**yejF (Microcin C transporter-ATP binding subunit) in Pseudomonas putida**

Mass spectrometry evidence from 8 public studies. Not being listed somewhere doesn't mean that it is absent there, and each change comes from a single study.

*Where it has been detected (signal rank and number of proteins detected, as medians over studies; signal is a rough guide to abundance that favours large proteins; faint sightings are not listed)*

  cultured cells; #1300 of 2100 (8 studies, middle half 1300 to 1600)

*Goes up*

  isoprenol vs no isoprenol, in Pseudomonas putida KT2440 strain HGL0496 cultured in M9 glucose medium: 1.6× (n=3)
  isoprenol vs no isoprenol, in Pseudomonas putida KT2440 strain HGL0640 cultured in M9 glucose medium: 2.2× (n=3)
  CRISPRi PP_0368+PP_0751+PP_0812+PP_0815 vs control strain, in Pseudomonas putida KT2440 CRISPRi strains engineered for isoprenol production: 2.9× (n=3)
  CRISPRi PP_0368+PP_0812+PP_0813+PP_0815 vs control strain, in Pseudomonas putida KT2440 CRISPRi strains engineered for isoprenol production: 2.6× (n=3)
  CRISPRi PP_0368+PP_0812+PP_0815+PP_2136 vs control strain, in Pseudomonas putida KT2440 CRISPRi strains engineered for isoprenol production: 2.4× (n=3)
  CRISPRi PP_0813+PP_0814+PP_0815 vs control strain, in Pseudomonas putida KT2440 CRISPRi strains engineered for isoprenol production: 2.7× (n=3)
  CRISPRi PP_0814+PP_0815+PP_1506 vs control strain, in Pseudomonas putida KT2440 CRISPRi strains engineered for isoprenol production: 2.5× (n=3)